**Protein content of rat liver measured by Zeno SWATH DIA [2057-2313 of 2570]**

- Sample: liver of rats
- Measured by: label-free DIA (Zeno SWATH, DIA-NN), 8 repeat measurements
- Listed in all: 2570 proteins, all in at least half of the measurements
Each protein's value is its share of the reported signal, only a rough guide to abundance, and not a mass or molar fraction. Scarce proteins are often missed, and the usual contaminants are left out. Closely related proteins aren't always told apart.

| Rank | Gene | Protein | Amount (ppm) | Detected in |
| --- | --- | --- | --- | --- |
| 2057 | Nudt2 | Bis(5'-nucleosyl)-tetraphosphatase [asymmetrical] | 15 | 8/8 |
| 2058 | Psip1 | PC4 and SFRS1-interacting protein | 15 | 8/8 |
| 2059 | Chd5 | Chromodomain-helicase-DNA-binding protein 5 | 15 | 8/8 |
| 2060 | Mrpl2 | Large ribosomal subunit protein uL2m | 14 | 7/8 |
| 2061 | Zfp36l1 | mRNA decay activator protein ZFP36L1 | 14 | 8/8 |
| 2062 | Abcc6 | ATP-binding cassette sub-family C member 6 | 14 | 8/8 |
| 2063 | Epdr1 | Mammalian ependymin-related protein 1 | 14 | 8/8 |
| 2064 | Rhno1 | RAD9, HUS1, RAD1-interacting nuclear orphan protein 1 | 14 | 4/8 |
| 2065 | Col5a1 | Collagen alpha-1(V) chain | 14 | 5/8 |
| 2066 | Ddah2 | Putative hydrolase DDAH2 | 14 | 8/8 |
| 2067 | Ctps2 | CTP synthase 2 | 14 | 8/8 |
| 2068 | Tsc22d1 | TSC22 domain family protein 1 | 14 | 8/8 |
| 2069 | Cstf1 | Cleavage stimulation factor subunit 1 | 14 | 7/8 |
| 2070 | Crot | Peroxisomal carnitine O-octanoyltransferase | 14 | 6/8 |
| 2071 | Kras | GTPase KRas | 14 | 8/8 |
| 2072 | Ada | Adenosine deaminase | 14 | 8/8 |
| 2073 | Usp10 | Ubiquitin carboxyl-terminal hydrolase 10 | 14 | 8/8 |
| 2074 | Gnpat | Dihydroxyacetone phosphate acyltransferase | 14 | 6/8 |
| 2075 | Ppp1cc | Serine/threonine-protein phosphatase PP1-gamma catalytic subunit | 14 | 7/8 |
| 2076 | Rhot2 | Mitochondrial Rho GTPase 2 | 14 | 8/8 |
| 2077 | Arrb1 | Beta-arrestin-1 | 14 | 8/8 |
| 2078 | H2aj | Histone H2A.J | 14 | 8/8 |
| 2079 | Nfia | Nuclear factor 1 A-type | 14 | 8/8 |
| 2080 | Dao | D-amino-acid oxidase | 14 | 8/8 |
| 2081 | Babam1 | BRISC and BRCA1-A complex member 1 | 14 | 8/8 |
| 2082 | Mrps7 | Small ribosomal subunit protein uS7m | 14 | 8/8 |
| 2083 | Exoc8 | Exocyst complex component 8 | 14 | 8/8 |
| 2084 | Capn1 | Calpain-1 catalytic subunit | 14 | 8/8 |
| 2085 | Slc29a1 | Equilibrative nucleoside transporter 1 | 14 | 5/8 |
| 2086 | Ssrp1 | FACT complex subunit SSRP1 | 14 | 8/8 |
| 2087 | Acp5 | Tartrate-resistant acid phosphatase type 5 | 14 | 8/8 |
| 2088 | Xpnpep2 | Xaa-Pro aminopeptidase 2 | 14 | 8/8 |
| 2089 | Plekhf1 | Pleckstrin homology domain-containing family F member 1 | 14 | 5/8 |
| 2090 | Appl2 | DCC-interacting protein 13-beta | 14 | 8/8 |
| 2091 | Cyp19a1 | Aromatase | 14 | 4/8 |
| 2092 | Cdkn2aip | CDKN2A-interacting protein | 14 | 8/8 |
| 2093 | Prps2 | Ribose-phosphate pyrophosphokinase 2 | 14 | 8/8 |
| 2094 | Pfkp | ATP-dependent 6-phosphofructokinase, platelet type | 14 | 6/8 |
| 2095 | Gga3 | ADP-ribosylation factor-binding protein GGA3 | 14 | 5/8 |
| 2096 | Shc3 | SHC-transforming protein 3 | 14 | 7/8 |
| 2097 | Usp16 | Ubiquitin carboxyl-terminal hydrolase 16 | 14 | 8/8 |
| 2098 | Lrrfip1 | Leucine-rich repeat flightless-interacting protein 1 | 14 | 8/8 |
| 2099 | Dlgap3 | Disks large-associated protein 3 | 14 | 5/8 |
| 2100 | Tomm34 | Mitochondrial import receptor subunit TOM34 | 14 | 8/8 |
| 2101 | Dnajc10 | DnaJ homolog subfamily C member 10 | 14 | 8/8 |
| 2102 | Fip1l1 | Pre-mRNA 3'-end-processing factor FIP1 | 13 | 8/8 |
| 2103 | Pros1 | Vitamin K-dependent protein S | 13 | 8/8 |
| 2104 | Ublcp1 | Ubiquitin-like domain-containing CTD phosphatase 1 | 13 | 7/8 |
| 2105 | Isoc2 | Isochorismatase domain-containing protein 2 | 13 | 8/8 |
| 2106 | Vti1a | Vesicle transport through interaction with t-SNAREs homolog 1A | 13 | 7/8 |
| 2107 | Gfm2 | Ribosome-releasing factor 2, mitochondrial | 13 | 8/8 |
| 2108 | Plcb1 | 1-phosphatidylinositol 4,5-bisphosphate phosphodiesterase beta-1 | 13 | 7/8 |
| 2109 | Aup1 | Lipid droplet-regulating VLDL assembly factor AUP1 | 13 | 8/8 |
| 2110 | Tubb2b | Tubulin beta-2B chain | 13 | 6/8 |
| 2111 | Tdo2 | Tryptophan 2,3-dioxygenase | 13 | 8/8 |
| 2112 | Aak1 | AP2-associated protein kinase 1 | 13 | 5/8 |
| 2113 | Faf1 | FAS-associated factor 1 | 13 | 8/8 |
| 2114 | Hamp | Hepcidin | 13 | 8/8 |
| 2115 | Sf3a2 | Splicing factor 3A subunit 2 | 13 | 8/8 |
| 2116 | Stx7 | Syntaxin-7 | 13 | 8/8 |
| 2117 | Ptgs1 | Prostaglandin G/H synthase 1 | 13 | 8/8 |
| 2118 | Chp1 | Calcineurin B homologous protein 1 | 13 | 8/8 |
| 2119 | Wdr35 | WD repeat-containing protein 35 | 13 | 5/8 |
| 2120 | Epb41l5 | Band 4.1-like protein 5 | 13 | 8/8 |
| 2121 | Rnmt | mRNA cap guanine-N(7) methyltransferase | 13 | 8/8 |
| 2122 | Dynll2 | Dynein light chain 2, cytoplasmic | 13 | 8/8 |
| 2123 | Arhgef2 | Rho guanine nucleotide exchange factor 2 | 13 | 5/8 |
| 2124 | Bckdk | Branched-chain alpha-ketoacid dehydrogenase kinase | 13 | 8/8 |
| 2125 | Pak1 | Serine/threonine-protein kinase PAK 1 | 13 | 6/8 |
| 2126 | Ppp1r11 | E3 ubiquitin-protein ligase PPP1R11 | 13 | 8/8 |
| 2127 | Rai14 | Ankycorbin | 13 | 8/8 |
| 2128 | Ptgfrn | Prostaglandin F2 receptor negative regulator | 13 | 8/8 |
| 2129 | Pip4k2c | Phosphatidylinositol 5-phosphate 4-kinase type-2 gamma | 13 | 8/8 |
| 2130 | Pisd | Phosphatidylserine decarboxylase proenzyme, mitochondrial | 13 | 8/8 |
| 2131 | Ykt6 | Synaptobrevin homolog YKT6 | 13 | 6/8 |
| 2132 | Wdr91 | WD repeat-containing protein 91 | 13 | 8/8 |
| 2133 | Nadsyn1 | Glutamine-dependent NAD(+) synthetase | 13 | 8/8 |
| 2134 | Fscn1 | Fascin | 13 | 8/8 |
| 2135 | Ilkap | Integrin-linked kinase-associated serine/threonine phosphatase 2C | 13 | 8/8 |
| 2136 | Adprh | ADP-ribosylhydrolase ARH1 | 13 | 7/8 |
| 2137 | Prune1 | Exopolyphosphatase PRUNE1 | 13 | 8/8 |
| 2138 | Rraga | Ras-related GTP-binding protein A | 13 | 8/8 |
| 2139 | Pawr | PRKC apoptosis WT1 regulator protein | 13 | 7/8 |
| 2140 | Lrrc57 | Leucine-rich repeat-containing protein 57 | 13 | 8/8 |
| 2141 | Pex6 | Peroxisomal ATPase PEX6 | 13 | 8/8 |
| 2142 | Bud31 | Protein BUD31 homolog | 13 | 8/8 |
| 2143 | Cdc73 | Parafibromin | 13 | 8/8 |
| 2144 | Cd74 | H-2 class II histocompatibility antigen gamma chain | 13 | 8/8 |
| 2145 | Rabep1 | Rab GTPase-binding effector protein 1 | 12 | 7/8 |
| 2146 | Vkorc1l1 | Vitamin K epoxide reductase complex subunit 1-like protein 1 | 12 | 6/8 |
| 2147 | Pecam1 | Platelet endothelial cell adhesion molecule | 12 | 6/8 |
| 2148 | Mcpt1 | Mast cell protease 1 | 12 | 7/8 |
| 2149 | Fyttd1 | UAP56-interacting factor | 12 | 8/8 |
| 2150 | Kifc1 | Kinesin-like protein KIFC1 | 12 | 4/8 |
| 2151 | Hmox1 | Heme oxygenase 1 | 12 | 8/8 |
| 2152 | Stam2 | Signal transducing adapter molecule 2 | 12 | 8/8 |
| 2153 | Arfgef1 | Brefeldin A-inhibited guanine nucleotide-exchange protein 1 | 12 | 7/8 |
| 2154 | Grk2 | Beta-adrenergic receptor kinase 1 | 12 | 7/8 |
| 2155 | Akt2 | RAC-beta serine/threonine-protein kinase | 12 | 7/8 |
| 2156 | Col3a1 | Collagen alpha-1(III) chain | 12 | 5/8 |
| 2157 | Abcb8 | Mitochondrial potassium channel ATP-binding subunit | 12 | 7/8 |
| 2158 | Ago2 | Protein argonaute-2 | 12 | 8/8 |
| 2159 | P4ha1 | Prolyl 4-hydroxylase subunit alpha-1 | 12 | 7/8 |
| 2160 | Pxk | PX domain-containing protein kinase-like protein | 12 | 4/8 |
| 2161 | Pars2 | Probable proline--tRNA ligase, mitochondrial | 12 | 8/8 |
| 2162 | Pes1 | Pescadillo homolog | 12 | 8/8 |
| 2163 | Poglut3 | Protein O-glucosyltransferase 3 | 12 | 8/8 |
| 2164 | Top2a | DNA topoisomerase 2-alpha | 12 | 6/8 |
| 2165 | Pdcl3 | Phosducin-like protein 3 | 12 | 8/8 |
| 2166 | Tbcel | Tubulin-specific chaperone cofactor E-like protein | 12 | 8/8 |
| 2167 | Cc2d1b | Coiled-coil and C2 domain-containing protein 1B | 12 | 7/8 |
| 2168 | Q5M951 | UPF0688 protein C1orf174 homolog | 12 | 8/8 |
| 2169 | Drap1 | Dr1-associated corepressor | 12 | 7/8 |
| 2170 | Bag5 | BAG family molecular chaperone regulator 5 | 12 | 7/8 |
| 2171 | Ift172 | Intraflagellar transport protein 172 homolog | 12 | 5/8 |
| 2172 | Tssc4 | U5 small nuclear ribonucleoprotein TSSC4 | 12 | 8/8 |
| 2173 | Pspc1 | Paraspeckle component 1 | 12 | 7/8 |
| 2174 | Rab27a | Ras-related protein Rab-27A | 12 | 5/8 |
| 2175 | Gucy1a1 | Guanylate cyclase soluble subunit alpha-1 | 12 | 8/8 |
| 2176 | Abhd6 | Monoacylglycerol lipase ABHD6 | 12 | 8/8 |
| 2177 | Gkap1 | G kinase-anchoring protein 1 | 12 | 8/8 |
| 2178 | Rcn2 | Reticulocalbin-2 | 12 | 8/8 |
| 2179 | Bpnt2 | Golgi-resident adenosine 3',5'-bisphosphate 3'-phosphatase | 12 | 7/8 |
| 2180 | Rabep2 | Rab GTPase-binding effector protein 2 | 12 | 8/8 |
| 2181 | Itm2b | Integral membrane protein 2B | 12 | 8/8 |
| 2182 | Zc3hav1 | Zinc finger CCCH-type antiviral protein 1 | 12 | 8/8 |
| 2183 | Rbm22 | Pre-mRNA-splicing factor RBM22 | 12 | 8/8 |
| 2184 | Dnajb6 | DnaJ homolog subfamily B member 6 | 12 | 8/8 |
| 2185 | Npl | N-acetylneuraminate lyase | 12 | 8/8 |
| 2186 | Cfd | Complement factor D | 12 | 7/8 |
| 2187 | Nup153 | Nuclear pore complex protein Nup153 | 12 | 7/8 |
| 2188 | Pef1 | Peflin | 12 | 8/8 |
| 2189 | Tap1 | Antigen peptide transporter 1 | 12 | 5/8 |
| 2190 | Ppp2r5b | Serine/threonine-protein phosphatase 2A 56 kDa regulatory subunit beta isoform | 12 | 5/8 |
| 2191 | Gpld1 | Phosphatidylinositol-glycan-specific phospholipase D | 12 | 6/8 |
| 2192 | Stxbp2 | Syntaxin-binding protein 2 | 12 | 7/8 |
| 2193 | Ggcx | Vitamin K-dependent gamma-carboxylase | 11 | 8/8 |
| 2194 | Nae1 | NEDD8-activating enzyme E1 regulatory subunit | 11 | 8/8 |
| 2195 | Golga7 | Golgin subfamily A member 7 | 11 | 6/8 |
| 2196 | Glt8d1 | Glycosyltransferase 8 domain-containing protein 1 | 11 | 4/8 |
| 2197 | Phf11 | PHD finger protein 11 | 11 | 8/8 |
| 2198 | Hck | Tyrosine-protein kinase HCK | 11 | 6/8 |
| 2199 | Ndrg3 | Protein NDRG3 | 11 | 7/8 |
| 2200 | Pdk1 | [Pyruvate dehydrogenase (acetyl-transferring)] kinase isozyme 1, mitochondrial | 11 | 8/8 |
| 2201 | Neu1 | Sialidase-1 | 11 | 7/8 |
| 2202 | Farp1 | FERM, ARHGEF and pleckstrin domain-containing protein 1 | 11 | 7/8 |
| 2203 | Scoc | Short coiled-coil protein | 11 | 7/8 |
| 2204 | Smarce1 | SWI/SNF-related matrix-associated actin-dependent regulator of chromatin subfamily E member 1 | 11 | 8/8 |
| 2205 | Synpo | Synaptopodin | 11 | 8/8 |
| 2206 | Mre11 | Double-strand break repair protein MRE11 | 11 | 8/8 |
| 2207 | Cand2 | Cullin-associated NEDD8-dissociated protein 2 | 11 | 6/8 |
| 2208 | Ralgapa1 | Ral GTPase-activating protein subunit alpha-1 | 11 | 5/8 |
| 2209 | Ppm1h | Protein phosphatase 1H | 11 | 6/8 |
| 2210 | Pofut1 | GDP-fucose protein O-fucosyltransferase 1 | 11 | 7/8 |
| 2211 | Dnajc2 | DnaJ homolog subfamily C member 2 | 11 | 8/8 |
| 2212 | Pafah1b3 | Platelet-activating factor acetylhydrolase IB subunit alpha1 | 11 | 8/8 |
| 2213 | Chkb | Choline/ethanolamine kinase | 11 | 8/8 |
| 2214 | Slc3a2 | Amino acid transporter heavy chain SLC3A2 | 11 | 7/8 |
| 2215 | Ube2d2 | Ubiquitin-conjugating enzyme E2 D2 | 11 | 4/8 |
| 2216 | Fmc1 | Protein FMC1 homolog | 11 | 8/8 |
| 2217 | Tmub1 | Transmembrane and ubiquitin-like domain-containing protein 1 | 11 | 8/8 |
| 2218 | Rnase4 | Ribonuclease 4 | 11 | 8/8 |
| 2219 | Lbr | Delta(14)-sterol reductase LBR | 11 | 6/8 |
| 2220 | Selenof | Selenoprotein F | 11 | 8/8 |
| 2221 | Afg1l | AFG1-like ATPase | 11 | 5/8 |
| 2222 | Pter | N-acetyltaurine hydrolase | 11 | 8/8 |
| 2223 | Fen1 | Flap endonuclease 1 | 11 | 7/8 |
| 2224 | Ccdc91 | Coiled-coil domain-containing protein 91 | 11 | 7/8 |
| 2225 | Tubg1 | Tubulin gamma-1 chain | 11 | 8/8 |
| 2226 | Kif1b | Kinesin-like protein KIF1B | 11 | 8/8 |
| 2227 | Them6 | Protein THEM6 | 11 | 7/8 |
| 2228 | Fmr1 | Fragile X messenger ribonucleoprotein 1 | 11 | 6/8 |
| 2229 | Becn1 | Beclin-1 | 11 | 6/8 |
| 2230 | Alkbh3 | Alpha-ketoglutarate-dependent dioxygenase alkB homolog 3 | 11 | 8/8 |
| 2231 | Arhgef1 | Rho guanine nucleotide exchange factor 1 | 11 | 8/8 |
| 2232 | Commd3 | COMM domain-containing protein 3 | 11 | 8/8 |
| 2233 | Snx17 | Sorting nexin-17 | 10 | 5/8 |
| 2234 | Pex3 | Peroxisomal biogenesis factor 3 | 10 | 8/8 |
| 2235 | Myo5b | Unconventional myosin-Vb | 10 | 6/8 |
| 2236 | Nup107 | Nuclear pore complex protein Nup107 | 10 | 7/8 |
| 2237 | Rab43 | Ras-related protein Rab-43 | 10 | 6/8 |
| 2238 | Pi4k2a | Phosphatidylinositol 4-kinase type 2-alpha | 10 | 8/8 |
| 2239 | Thoc5 | THO complex subunit 5 homolog | 10 | 8/8 |
| 2240 | Vps35l | VPS35 endosomal protein-sorting factor-like | 10 | 8/8 |
| 2241 | Naa35 | N-alpha-acetyltransferase 35, NatC auxiliary subunit | 10 | 8/8 |
| 2242 | Cd38 | ADP-ribosyl cyclase/cyclic ADP-ribose hydrolase 1 | 10 | 8/8 |
| 2243 | Arg2 | Arginase-2, mitochondrial | 10 | 4/8 |
| 2244 | Kif1c | Kinesin-like protein KIF1C | 10 | 7/8 |
| 2245 | Mrpl22 | Large ribosomal subunit protein uL22m | 10 | 7/8 |
| 2246 | Mtor | Serine/threonine-protein kinase mTOR | 10 | 8/8 |
| 2247 | Pdcd4 | Programmed cell death protein 4 | 10 | 6/8 |
| 2248 | Pds5a | Sister chromatid cohesion protein PDS5 homolog A | 10 | 8/8 |
| 2249 | Srsf9 | Serine/arginine-rich splicing factor 9 | 10 | 6/8 |
| 2250 | Inpp5j | Phosphatidylinositol 4,5-bisphosphate 5-phosphatase A | 10 | 5/8 |
| 2251 | Plcb3 | 1-phosphatidylinositol 4,5-bisphosphate phosphodiesterase beta-3 | 10 | 7/8 |
| 2252 | P20762 | Ig gamma-2C chain C region | 10 | 8/8 |
| 2253 | Srgap2 | SLIT-ROBO Rho GTPase-activating protein 2 | 10 | 8/8 |
| 2254 | Wdr5 | WD repeat-containing protein 5 | 9.9 | 6/8 |
| 2255 | Csnk1g3 | Casein kinase I isoform gamma-3 | 9.8 | 5/8 |
| 2256 | Vamp5 | Vesicle-associated membrane protein 5 | 9.7 | 8/8 |
| 2257 | Nup58 | Nucleoporin p58/p45 | 9.7 | 4/8 |
| 2258 | Nudt4 | Diphosphoinositol polyphosphate phosphohydrolase 2 | 9.7 | 7/8 |
| 2259 | Idnk | Probable gluconokinase | 9.6 | 7/8 |
| 2260 | Evl | Ena/VASP-like protein | 9.6 | 4/8 |
| 2261 | Trappc1 | Trafficking protein particle complex subunit 1 | 9.6 | 6/8 |
| 2262 | Wipf1 | WAS/WASL-interacting protein family member 1 | 9.6 | 6/8 |
| 2263 | Lpl | Lipoprotein lipase | 9.6 | 4/8 |
| 2264 | Kifbp | KIF-binding protein | 9.6 | 5/8 |
| 2265 | Pnpla7 | Patatin-like phospholipase domain-containing protein 7 | 9.5 | 6/8 |
| 2266 | Cpb2 | Carboxypeptidase B2 | 9.5 | 6/8 |
| 2267 | Synj1 | Synaptojanin-1 | 9.5 | 6/8 |
| 2268 | Limd1 | LIM domain-containing protein 1 | 9.5 | 5/8 |
| 2269 | Mgmt | Methylated-DNA--protein-cysteine methyltransferase | 9.5 | 6/8 |
| 2270 | Zw10 | Centromere/kinetochore protein zw10 homolog | 9.5 | 8/8 |
| 2271 | Fmo4 | Dimethylaniline monooxygenase [N-oxide-forming] 4 | 9.5 | 8/8 |
| 2272 | Ptp4a2 | Protein tyrosine phosphatase type IVA 2 | 9.4 | 7/8 |
| 2273 | Nek7 | Serine/threonine-protein kinase Nek7 | 9.4 | 8/8 |
| 2274 | Gipc1 | PDZ domain-containing protein GIPC1 | 9.4 | 8/8 |
| 2275 | Mrpl23 | Large ribosomal subunit protein uL23m | 9.4 | 8/8 |
| 2276 | Asap1 | Arf-GAP with SH3 domain, ANK repeat and PH domain-containing protein 1 | 9.4 | 6/8 |
| 2277 | Gprc5c | G-protein coupled receptor family C group 5 member C | 9.3 | 8/8 |
| 2278 | Rab35 | Ras-related protein Rab-35 | 9.3 | 4/8 |
| 2279 | Pip4k2a | Phosphatidylinositol 5-phosphate 4-kinase type-2 alpha | 9.3 | 8/8 |
| 2280 | Mob1a | MOB kinase activator 1A | 9.3 | 8/8 |
| 2281 | Dut | Deoxyuridine 5'-triphosphate nucleotidohydrolase | 9.2 | 7/8 |
| 2282 | Prkci | Protein kinase C iota type | 9.2 | 8/8 |
| 2283 | Mta1 | Metastasis-associated protein MTA1 | 9.2 | 8/8 |
| 2284 | Slc22a23 | Solute carrier family 22 member 23 | 9.2 | 8/8 |
| 2285 | Prph | Peripherin | 9.1 | 6/8 |
| 2286 | Casp8 | Caspase-8 | 9.1 | 5/8 |
| 2287 | Mapt | Microtubule-associated protein tau | 9.1 | 4/8 |
| 2288 | Fcn1 | Ficolin-1 | 9.1 | 6/8 |
| 2289 | Niban1 | Protein Niban 1 | 9.1 | 7/8 |
| 2290 | Epm2a | Laforin | 9.1 | 6/8 |
| 2291 | Hspa14 | Heat shock 70 kDa protein 14 | 9.1 | 8/8 |
| 2292 | Igfbp4 | Insulin-like growth factor-binding protein 4 | 9 | 7/8 |
| 2293 | Timm10b | Mitochondrial import inner membrane translocase subunit Tim10 B | 9 | 7/8 |
| 2294 | Glrx2 | Glutaredoxin-2, mitochondrial | 9 | 4/8 |
| 2295 | Elac2 | Zinc phosphodiesterase ELAC protein 2 | 8.9 | 8/8 |
| 2296 | Rab19 | Ras-related protein Rab-19 | 8.9 | 5/8 |
| 2297 | Mapkapk3 | MAP kinase-activated protein kinase 3 | 8.9 | 5/8 |
| 2298 | Nucks1 | Nuclear ubiquitous casein and cyclin-dependent kinase substrate 1 | 8.9 | 8/8 |
| 2299 | Prkcd | Protein kinase C delta type | 8.8 | 5/8 |
| 2300 | RT1-Ba | Rano class II histocompatibility antigen, B alpha chain | 8.8 | 4/8 |
| 2301 | Tbce | Tubulin-specific chaperone E | 8.7 | 8/8 |
| 2302 | Brox | BRO1 domain-containing protein BROX | 8.7 | 6/8 |
| 2303 | Mindy1 | Ubiquitin carboxyl-terminal hydrolase MINDY-1 | 8.7 | 7/8 |
| 2304 | Ikbkg | NF-kappa-B essential modulator | 8.7 | 7/8 |
| 2305 | Slc34a1 | Sodium-dependent phosphate transport protein 2A | 8.7 | 4/8 |
| 2306 | Rnf114 | E3 ubiquitin-protein ligase RNF114 | 8.7 | 8/8 |
| 2307 | Q6AY72 | UPF0449 protein C19orf25 homolog | 8.6 | 8/8 |
| 2308 | Nup155 | Nuclear pore complex protein Nup155 | 8.6 | 8/8 |
| 2309 | Rbm42 | RNA-binding protein 42 | 8.6 | 6/8 |
| 2310 | Sod3 | Extracellular superoxide dismutase [Cu-Zn] | 8.5 | 6/8 |
| 2311 | Kif27 | Kinesin-like protein KIF27 | 8.5 | 4/8 |
| 2312 | Acap2 | Arf-GAP with coiled-coil, ANK repeat and PH domain-containing protein 2 | 8.5 | 7/8 |
| 2313 | Cirbp | Cold-inducible RNA-binding protein | 8.5 | 7/8 |